## Spaca9 – Sperm acrosome-associated protein 9 in Rattus norvegicus

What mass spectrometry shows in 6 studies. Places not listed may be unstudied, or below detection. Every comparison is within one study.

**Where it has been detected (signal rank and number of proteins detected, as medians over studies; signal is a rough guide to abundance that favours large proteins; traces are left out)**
testis [rank 620 of 3000 (4 studies, 440 to 1100)]
lung [rank 1700 of 5100 (1 study)]
spermatids [rank 2000 of 4200 (1 study)]
spermatocytes [rank 2100 of 4300 (1 study)]

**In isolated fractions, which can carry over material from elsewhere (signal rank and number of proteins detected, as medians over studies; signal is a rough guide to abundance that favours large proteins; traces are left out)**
spermatids, manchette [rank 66 of 1700 (1 study)]

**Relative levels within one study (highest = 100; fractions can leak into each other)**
testis 100
testis 100, lung 23

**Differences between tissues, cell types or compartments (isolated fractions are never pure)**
testis vs liver, both fresh frozen — Rattus norvegicus — quantified only in testis frozen (n=4)
testis vs kidney — Rattus norvegicus — quantified only in testis (n=4)